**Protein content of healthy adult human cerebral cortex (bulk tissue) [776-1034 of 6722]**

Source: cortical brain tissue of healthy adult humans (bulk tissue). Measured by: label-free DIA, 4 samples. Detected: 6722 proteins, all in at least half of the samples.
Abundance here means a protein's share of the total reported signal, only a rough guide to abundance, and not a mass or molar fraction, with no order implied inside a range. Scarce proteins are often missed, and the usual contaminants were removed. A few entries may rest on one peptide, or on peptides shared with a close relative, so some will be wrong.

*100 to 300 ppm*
{"gene": "AAK1", "protein": "AP2-associated protein kinase 1"}
{"gene": "ABI2", "protein": "Abl interactor 2"}
{"gene": "ACAA1", "protein": "3-ketoacyl-CoA thiolase, peroxisomal"}
{"gene": "ACTG2", "protein": "Actin, gamma-enteric smooth muscle"}
{"gene": "ACTN2", "protein": "Alpha-actinin-2"}
{"gene": "ACTR1B", "protein": "Beta-centractin"}
{"gene": "ACTR3", "protein": "Actin-related protein 3"}
{"gene": "AGL", "protein": "Glycogen debranching enzyme"}
{"gene": "AHCYL2", "protein": "Adenosylhomocysteinase 3"}
{"gene": "AK3", "protein": "GTP:AMP phosphotransferase AK3, mitochondrial"}
{"gene": "ALDH1L1", "protein": "Cytosolic 10-formyltetrahydrofolate dehydrogenase"}
{"gene": "ANP32A", "protein": "Acidic leucine-rich nuclear phosphoprotein 32 family member A"}
{"gene": "ANXA11", "protein": "Annexin A11"}
{"gene": "AP1B1", "protein": "AP-1 complex subunit beta-1"}
{"gene": "AP1G1", "protein": "AP-1 complex subunit gamma-1"}
{"gene": "APEH", "protein": "Acylamino-acid-releasing enzyme"}
{"gene": "APOO", "protein": "MICOS complex subunit MIC26"}
{"gene": "ARHGAP1", "protein": "Rho GTPase-activating protein 1"}
{"gene": "ASRGL1", "protein": "Isoaspartyl peptidase/L-asparaginase"}
{"gene": "ATIC", "protein": "Bifunctional purine biosynthesis protein ATIC"}
{"gene": "ATP5PO", "protein": "ATP synthase peripheral stalk subunit OSCP, mitochondrial"}
{"gene": "ATP6V1D", "protein": "V-type proton ATPase subunit D"}
{"gene": "BCKDHA", "protein": "2-oxoisovalerate dehydrogenase subunit alpha, mitochondrial"}
{"gene": "CACYBP", "protein": "Calcyclin-binding protein"}
{"gene": "CAPZA1", "protein": "F-actin-capping protein subunit alpha-1"}
{"gene": "CDH2", "protein": "Cadherin-2"}
{"gene": "CDS2", "protein": "Phosphatidate cytidylyltransferase 2"}
{"gene": "CFL2", "protein": "Cofilin-2"}
{"gene": "CISD1", "protein": "CDGSH iron-sulfur domain-containing protein 1"}
{"gene": "CLASP2", "protein": "CLIP-associating protein 2"}
{"gene": "CLIC4", "protein": "Chloride intracellular channel protein 4"}
{"gene": "CNTNAP2", "protein": "Contactin-associated protein-like 2"}
{"gene": "CORO1B", "protein": "Coronin-1B"}
{"gene": "CRK", "protein": "Adapter molecule crk"}
{"gene": "CSTB", "protein": "Cystatin-B"}
{"gene": "CTNND2", "protein": "Catenin delta-2"}
{"gene": "CTSL", "protein": "Procathepsin L"}
{"gene": "CUTA", "protein": "Protein CutA"}
{"gene": "CYB5R2", "protein": "NADH-cytochrome b5 reductase 2"}
{"gene": "CYFIP1", "protein": "Cytoplasmic FMR1-interacting protein 1"}
{"gene": "DARS1", "protein": "Aspartate--tRNA ligase, cytoplasmic"}
{"gene": "DLG1", "protein": "Disks large homolog 1"}
{"gene": "DMXL2", "protein": "DmX-like protein 2"}
{"gene": "DNAH8", "protein": "Dynein axonemal heavy chain 8"}
{"gene": "DNAJC11", "protein": "DnaJ homolog subfamily C member 11"}
{"gene": "DPP7", "protein": "Dipeptidyl peptidase 2"}
{"gene": "DSTN", "protein": "Destrin"}
{"gene": "DYNLL1", "protein": "Dynein light chain 1, cytoplasmic"}
{"gene": "EIF4A2", "protein": "Eukaryotic initiation factor 4A-II"}
{"gene": "EIF5", "protein": "Eukaryotic translation initiation factor 5"}
{"gene": "ENOPH1", "protein": "Enolase-phosphatase E1"}
{"gene": "FBXL18", "protein": "F-box/LRR-repeat protein 18"}
{"gene": "FERMT2", "protein": "Fermitin family homolog 2"}
{"gene": "FLOT1", "protein": "Flotillin-1"}
{"gene": "FSD1", "protein": "Fibronectin type III and SPRY domain-containing protein 1"}
{"gene": "FTL", "protein": "Ferritin light chain"}
{"gene": "FXYD7", "protein": "FXYD domain-containing ion transport regulator 7"}
{"gene": "GLIPR2", "protein": "Golgi-associated plant pathogenesis-related protein 1"}
{"gene": "GNAQ", "protein": "Guanine nucleotide-binding protein G(q) subunit alpha"}
{"gene": "GNB5", "protein": "Guanine nucleotide-binding protein subunit beta-5"}
{"gene": "GPD1", "protein": "Glycerol-3-phosphate dehydrogenase [NAD(+)], cytoplasmic"}
{"gene": "GPHN", "protein": "Gephyrin"}
{"gene": "GPR37", "protein": "Prosaposin receptor GPR37"}
{"gene": "GPX4", "protein": "Phospholipid hydroperoxide glutathione peroxidase GPX4"}
{"gene": "GRIA3", "protein": "Glutamate receptor 3"}
{"gene": "GRM3", "protein": "Metabotropic glutamate receptor 3"}
{"gene": "HDGFL3", "protein": "Hepatoma-derived growth factor-related protein 3"}
{"gene": "HMGCL", "protein": "Hydroxymethylglutaryl-CoA lyase, mitochondrial"}
{"gene": "HP1BP3", "protein": "Heterochromatin protein 1-binding protein 3"}
{"gene": "HPCAL1", "protein": "Hippocalcin-like protein 1"}
{"gene": "HSDL2", "protein": "Hydroxysteroid dehydrogenase-like protein 2"}
{"gene": "HSP90AB4P", "protein": "Putative heat shock protein HSP 90-beta 4"}
{"gene": "HSPA4L", "protein": "Heat shock 70 kDa protein 4L"}
{"gene": "HYOU1", "protein": "Hypoxia up-regulated protein 1"}
{"gene": "ILVBL", "protein": "2-hydroxyacyl-CoA lyase 2"}
{"gene": "IRGQ", "protein": "Immunity-related GTPase family Q protein"}
{"gene": "ISCU", "protein": "Iron-sulfur cluster assembly enzyme ISCU"}
{"gene": "KCNA1", "protein": "Potassium voltage-gated channel subfamily A member 1"}
{"gene": "KCNA2", "protein": "Potassium voltage-gated channel subfamily A member 2"}
{"gene": "KIF1A", "protein": "Kinesin-like protein KIF1A"}
{"gene": "KIF5C", "protein": "Kinesin heavy chain isoform 5C"}
{"gene": "LAMP1", "protein": "Lysosome-associated membrane glycoprotein 1"}
{"gene": "LRRC47", "protein": "Leucine-rich repeat-containing protein 47"}
{"gene": "MAOA", "protein": "Amine oxidase [flavin-containing] A"}
{"gene": "MAP6D1", "protein": "MAP6 domain-containing protein 1"}
{"gene": "MAT2A", "protein": "S-adenosylmethionine synthase isoform type-2"}
{"gene": "MAT2B", "protein": "Methionine adenosyltransferase 2 subunit beta"}
{"gene": "MECP2", "protein": "Methyl-CpG-binding protein 2"}
{"gene": "MGLL", "protein": "Monoglyceride lipase"}
{"gene": "MPI", "protein": "Mannose-6-phosphate isomerase"}
{"gene": "MTCH1", "protein": "Mitochondrial carrier homolog 1"}
{"gene": "MYH10", "protein": "Myosin-10"}
{"gene": "MYH9", "protein": "Myosin-9"}
{"gene": "MYL12B/MYL12A", "protein": "Myosin regulatory light chain 12B"}
{"gene": "NADK2", "protein": "NAD kinase 2, mitochondrial"}
{"gene": "NANS", "protein": "N-acetylneuraminate-9-phosphate synthase"}
{"gene": "NAP1L4", "protein": "Nucleosome assembly protein 1-like 4"}
{"gene": "NAPB", "protein": "Beta-soluble NSF attachment protein"}
{"gene": "NAPG", "protein": "Gamma-soluble NSF attachment protein"}
{"gene": "NAXD", "protein": "ATP-dependent (S)-NAD(P)H-hydrate dehydratase"}
{"gene": "NDRG3", "protein": "Protein NDRG3"}
{"gene": "NDUFB3", "protein": "NADH dehydrogenase [ubiquinone] 1 beta subcomplex subunit 3"}
{"gene": "NDUFS6", "protein": "NADH dehydrogenase [ubiquinone] iron-sulfur protein 6, mitochondrial"}
{"gene": "NIPSNAP1", "protein": "Protein NipSnap homolog 1"}
{"gene": "NIPSNAP2", "protein": "Protein NipSnap homolog 2"}
{"gene": "NME1", "protein": "Nucleoside diphosphate kinase A"}
{"gene": "ORM1", "protein": "Alpha-1-acid glycoprotein 1"}
{"gene": "PCDH1", "protein": "Protocadherin-1"}
{"gene": "PCYOX1", "protein": "Prenylcysteine oxidase 1"}
{"gene": "PDE1C", "protein": "Dual specificity calcium/calmodulin-dependent 3',5'-cyclic nucleotide phosphodiesterase 1C"}
{"gene": "PHB1", "protein": "Prohibitin 1"}
{"gene": "PITHD1", "protein": "PITH domain-containing protein 1"}
{"gene": "PITPNA", "protein": "Phosphatidylinositol transfer protein alpha isoform"}
{"gene": "PLD3", "protein": "5'-3' exonuclease PLD3"}
{"gene": "PPP2R1A", "protein": "Serine/threonine-protein phosphatase 2A 65 kDa regulatory subunit A alpha isoform"}
{"gene": "PPT1", "protein": "Palmitoyl-protein thioesterase 1"}
{"gene": "PSMB1", "protein": "Proteasome subunit beta type-1"}
{"gene": "PTGES3", "protein": "Prostaglandin E synthase 3"}
{"gene": "PTPRD", "protein": "Receptor-type tyrosine-protein phosphatase delta"}
{"gene": "RAB5C", "protein": "Ras-related protein Rab-5C"}
{"gene": "RAB6B", "protein": "Ras-related protein Rab-6B"}
{"gene": "RAB7A", "protein": "Ras-related protein Rab-7a"}
{"gene": "RABL6", "protein": "Rab-like protein 6"}
{"gene": "RPH3A", "protein": "Rabphilin-3A"}
{"gene": "RPL11", "protein": "Large ribosomal subunit protein uL5"}
{"gene": "RPL14", "protein": "Large ribosomal subunit protein eL14"}
{"gene": "RPL22", "protein": "Large ribosomal subunit protein eL22"}
{"gene": "RPL23", "protein": "Large ribosomal subunit protein uL14"}
{"gene": "RPL27", "protein": "Large ribosomal subunit protein eL27"}
{"gene": "RPL7", "protein": "Large ribosomal subunit protein uL30"}
{"gene": "RPL7A", "protein": "Large ribosomal subunit protein eL8"}
{"gene": "RPS13", "protein": "Small ribosomal subunit protein uS15"}
{"gene": "RPS14", "protein": "Small ribosomal subunit protein uS11"}
{"gene": "SACM1L", "protein": "Phosphatidylinositol-3-phosphatase SAC1"}
{"gene": "SCAMP5", "protein": "Secretory carrier-associated membrane protein 5"}
{"gene": "SCARB2", "protein": "Lysosome membrane protein 2"}
{"gene": "SERPINB6", "protein": "Serpin B6"}
{"gene": "SET", "protein": "Protein SET"}
{"gene": "SFXN3", "protein": "Sideroflexin-3"}
{"gene": "SH3BGRL2", "protein": "SH3 domain-binding glutamic acid-rich-like protein 2"}
{"gene": "SKP1", "protein": "S-phase kinase-associated protein 1"}
{"gene": "SLC1A4", "protein": "Neutral amino acid transporter A"}
{"gene": "SLC25A1", "protein": "Tricarboxylate transport protein, mitochondrial"}
{"gene": "SLC2A1", "protein": "Solute carrier family 2, facilitated glucose transporter member 1"}
{"gene": "SLC4A2", "protein": "Anion exchange protein 2"}
{"gene": "SLC4A4", "protein": "Electrogenic sodium bicarbonate cotransporter 1"}
{"gene": "SLC7A5", "protein": "Large neutral amino acids transporter small subunit 1"}
{"gene": "SNAP25", "protein": "Synaptosomal-associated protein 25"}
{"gene": "SORD", "protein": "Sorbitol dehydrogenase"}
{"gene": "SORT1", "protein": "Sortilin"}
{"gene": "SRP14", "protein": "Signal recognition particle 14 kDa protein"}
{"gene": "STAM", "protein": "Signal transducing adapter molecule 1"}
{"gene": "SUB1", "protein": "Activated RNA polymerase II transcriptional coactivator p15"}
{"gene": "SYNCRIP", "protein": "Heterogeneous nuclear ribonucleoprotein Q"}
{"gene": "SYNPR", "protein": "Synaptoporin"}
{"gene": "TAGLN2", "protein": "Transgelin-2"}
{"gene": "TLN1", "protein": "Talin-1"}
{"gene": "TOMM20", "protein": "Mitochondrial import receptor subunit TOM20 homolog"}
{"gene": "VCL", "protein": "Vinculin"}
{"gene": "YARS1", "protein": "Tyrosine--tRNA ligase, cytoplasmic"}

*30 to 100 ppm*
{"gene": "ACAN", "protein": "Aggrecan core protein"}
{"gene": "ACSL3", "protein": "Fatty acid CoA ligase Acsl3"}
{"gene": "ADSS2", "protein": "Adenylosuccinate synthetase isozyme 2"}
{"gene": "AHNAK2", "protein": "Protein AHNAK2"}
{"gene": "ALYREF", "protein": "THO complex subunit 4"}
{"gene": "ANXA5", "protein": "Annexin A5"}
{"gene": "APEX1", "protein": "DNA repair nuclease/redox regulator APEX1"}
{"gene": "ATP8A1", "protein": "Phospholipid-transporting ATPase IA"}
{"gene": "BDH1", "protein": "D-beta-hydroxybutyrate dehydrogenase, mitochondrial"}
{"gene": "BLMH", "protein": "Bleomycin hydrolase"}
{"gene": "CAPG", "protein": "Macrophage-capping protein"}
{"gene": "CAPN2", "protein": "Calpain-2 catalytic subunit"}
{"gene": "CD99L2", "protein": "CD99 antigen-like protein 2"}
{"gene": "CLPTM1", "protein": "Putative lipid scramblase CLPTM1"}
{"gene": "COPA", "protein": "Coatomer subunit alpha"}
{"gene": "COX7A2L", "protein": "Cytochrome c oxidase subunit 7A2-like, mitochondrial"}
{"gene": "CTNNB1", "protein": "Catenin beta-1"}
{"gene": "CYC1", "protein": "Cytochrome c1, heme protein, mitochondrial"}
{"gene": "DCLK1", "protein": "Serine/threonine-protein kinase DCLK1"}
{"gene": "DDHD2", "protein": "Triacylglycerol hydrolase DDHD2"}
{"gene": "DDX6", "protein": "Probable ATP-dependent RNA helicase DDX6"}
{"gene": "DLG2", "protein": "Disks large homolog 2"}
{"gene": "DYNC1LI1", "protein": "Cytoplasmic dynein 1 light intermediate chain 1"}
{"gene": "DZIP1", "protein": "Cilium assembly protein DZIP1"}
{"gene": "ECHS1", "protein": "Enoyl-CoA hydratase, mitochondrial"}
{"gene": "FGB", "protein": "Fibrinogen beta chain"}
{"gene": "FGF1", "protein": "Fibroblast growth factor 1"}
{"gene": "FXYD6", "protein": "FXYD domain-containing ion transport regulator 6"}
{"gene": "G6PD", "protein": "Glucose-6-phosphate 1-dehydrogenase"}
{"gene": "GCLC", "protein": "Glutamate--cysteine ligase catalytic subunit"}
{"gene": "GET3", "protein": "ATPase GET3"}
{"gene": "HSPB1", "protein": "Heat shock protein beta-1"}
{"gene": "IGLL5", "protein": "Immunoglobulin lambda-like polypeptide 5"}
{"gene": "IGSF21", "protein": "Immunoglobulin superfamily member 21"}
{"gene": "ILF2", "protein": "Interleukin enhancer-binding factor 2"}
{"gene": "IMPA1", "protein": "Inositol monophosphatase 1"}
{"gene": "KIF5B", "protein": "Kinesin-1 heavy chain"}
{"gene": "LETM1", "protein": "Mitochondrial proton/calcium exchanger protein"}
{"gene": "MAPK10", "protein": "Mitogen-activated protein kinase 10"}
{"gene": "MAPRE1", "protein": "Microtubule-associated protein RP/EB family member 1"}
{"gene": "MCAM", "protein": "Cell surface glycoprotein MUC18"}
{"gene": "MESD", "protein": "LRP chaperone MESD"}
{"gene": "MPP2", "protein": "MAGUK p55 subfamily member 2"}
{"gene": "MTARC2", "protein": "Mitochondrial amidoxime reducing component 2"}
{"gene": "MTCL3", "protein": "Microtubule cross-linking factor 3"}
{"gene": "NAGK", "protein": "N-acetyl-D-glucosamine kinase"}
{"gene": "NDUFS3", "protein": "NADH dehydrogenase [ubiquinone] iron-sulfur protein 3, mitochondrial"}
{"gene": "NDUFS5", "protein": "NADH dehydrogenase [ubiquinone] iron-sulfur protein 5"}
{"gene": "NECTIN1", "protein": "Nectin-1"}
{"gene": "NPC2", "protein": "NPC intracellular cholesterol transporter 2"}
{"gene": "NRN1", "protein": "Neuritin"}
{"gene": "OGA", "protein": "Protein O-GlcNAcase"}
{"gene": "OSBPL1A", "protein": "Oxysterol-binding protein-related protein 1"}
{"gene": "PABPC1", "protein": "Polyadenylate-binding protein 1"}
{"gene": "PCYT2", "protein": "Ethanolamine-phosphate cytidylyltransferase"}
{"gene": "PDE2A", "protein": "cGMP-dependent 3',5'-cyclic phosphodiesterase"}
{"gene": "PDIA4", "protein": "Protein disulfide-isomerase A4"}
{"gene": "PLXNB2", "protein": "Plexin-B2"}
{"gene": "PNPO", "protein": "Pyridoxine-5'-phosphate oxidase"}
{"gene": "PPM1H", "protein": "Protein phosphatase 1H"}
{"gene": "PPME1", "protein": "Protein phosphatase methylesterase 1"}
{"gene": "PPP1CA", "protein": "Serine/threonine-protein phosphatase PP1-alpha catalytic subunit"}
{"gene": "PSMA4", "protein": "Proteasome subunit alpha type-4"}
{"gene": "RAB21", "protein": "Ras-related protein Rab-21"}
{"gene": "RDX", "protein": "Radixin"}
{"gene": "RGS7", "protein": "Regulator of G-protein signaling 7"}
{"gene": "RNH1", "protein": "Ribonuclease inhibitor"}
{"gene": "RPL10", "protein": "Large ribosomal subunit protein uL16"}
{"gene": "RPL17", "protein": "Large ribosomal subunit protein uL22"}
{"gene": "RPL18", "protein": "Large ribosomal subunit protein eL18"}
{"gene": "RPL23A", "protein": "Large ribosomal subunit protein uL23"}
{"gene": "RPL26", "protein": "Large ribosomal subunit protein uL24"}
{"gene": "RPL3", "protein": "Large ribosomal subunit protein uL3"}
{"gene": "RPL35", "protein": "Large ribosomal subunit protein uL29"}
{"gene": "RPL5", "protein": "Large ribosomal subunit protein uL18"}
{"gene": "RPL6", "protein": "Large ribosomal subunit protein eL6"}
{"gene": "RPS15A", "protein": "Small ribosomal subunit protein uS8"}
{"gene": "RPS19", "protein": "Small ribosomal subunit protein eS19"}
{"gene": "RTCB", "protein": "RNA-splicing ligase RtcB homolog"}
{"gene": "SCLY", "protein": "Selenocysteine lyase"}
{"gene": "SEPTIN6", "protein": "Septin-6"}
{"gene": "SERPINI1", "protein": "Neuroserpin"}
{"gene": "SHISA4", "protein": "Protein shisa-4"}
{"gene": "SHMT2", "protein": "Serine hydroxymethyltransferase, mitochondrial"}
{"gene": "SLC24A2", "protein": "Sodium/potassium/calcium exchanger 2"}
{"gene": "SRSF3", "protein": "Serine/arginine-rich splicing factor 3"}
{"gene": "SSBP1", "protein": "Single-stranded DNA-binding protein, mitochondrial"}
{"gene": "STUM", "protein": "Protein stum homolog"}
{"gene": "TBC1D24", "protein": "TBC1 domain family member 24"}
{"gene": "TLN2", "protein": "Talin-2"}
{"gene": "TMED9", "protein": "Transmembrane emp24 domain-containing protein 9"}
{"gene": "TMX4", "protein": "Thioredoxin-related transmembrane protein 4"}
{"gene": "TSPAN7", "protein": "Tetraspanin-7"}
{"gene": "TSPAN8", "protein": "Tetraspanin-8"}
{"gene": "TUBB6", "protein": "Tubulin beta-6 chain"}
{"gene": "TWF2", "protein": "Twinfilin-2"}
{"gene": "USP9X", "protein": "Ubiquitin carboxyl-terminal hydrolase 9X"}
{"gene": "VPS33A", "protein": "Vacuolar protein sorting-associated protein 33A"}
{"gene": "WASF1", "protein": "Actin-binding protein WASF1"}